**GSDMD, Gasdermin D in Sus scrofa [A0A287AI95]**

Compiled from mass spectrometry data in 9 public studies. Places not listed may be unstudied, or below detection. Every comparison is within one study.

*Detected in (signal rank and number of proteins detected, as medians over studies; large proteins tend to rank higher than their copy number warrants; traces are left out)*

- duodenum  no. 580 of 3500 (1 study)
- ileum  no. 1100 of 3300 (1 study)
- stomach pylorus  no. 1100 of 3000 (1 study)
- liver  no. 1600 of 5600 (1 study)
- proximal colon  no. 1400 of 3500 (1 study)
- jejunum  no. 900 of 1300 (1 study)
- lung  no. 1700 of 4600 (1 study)
- distal colon  no. 1500 of 3200 (1 study)
- jejunum  no. 1600 of 3500 (1 study)
- lung  no. 2100 of 6100 (1 study)
- lung lower lobe  no. 1600 of 3200 (1 study)
- lung upper lobe  no. 1900 of 2900 (1 study)
- peripheral blood mononuclear cells  no. 1900 of 2800 (1 study)
- pancreatic ductal organoids  no. 3700 of 8300 (1 study)
- right atrium  no. 3200 of 5200 (1 study)
- left atrium  no. 3200 of 5200 (1 study)
- right ventricle  no. 3400 of 5000 (1 study)

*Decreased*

- PEDV infection vs uninfected control — jejunum of 7-day-old piglets — 1.7× (n=7)